CKAP4 knockout versus wild-type mouse T cells under hypoxia

T cells from CKAP4-deficient mice and from wild-type mice were both cultured under hypoxia and compared. CKAP4 is an ER membrane protein that maintains the spacing of ER sheets. The study proposes that its induction under hypoxia drives harmful ER sheet expansion that limits T cell function.

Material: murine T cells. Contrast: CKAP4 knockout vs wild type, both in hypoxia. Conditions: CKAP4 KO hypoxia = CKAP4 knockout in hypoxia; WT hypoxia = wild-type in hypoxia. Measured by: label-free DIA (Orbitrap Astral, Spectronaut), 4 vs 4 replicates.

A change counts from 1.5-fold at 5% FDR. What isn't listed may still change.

Of 7556 proteins tested, 3 were higher and none lower in “CKAP4 KO hypoxia” than in “WT hypoxia”.

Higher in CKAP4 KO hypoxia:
Gzmc, Granzyme C [P08882] | 2.8-fold, 4/4 agree
Prf1, Perforin-1 [P10820] | 2.4-fold, 4/4 agree
Spp1, Osteopontin [P10923] | 2.4-fold, 4/4 agree

Granzyme C, perforin and osteopontin pass the test as higher without CKAP4; the first two are core components of the cytotoxic granule machinery. CKAP4 itself measures about threefold lower in the knockout but does not pass the test, and residual signal remains in three of the four knockout replicates.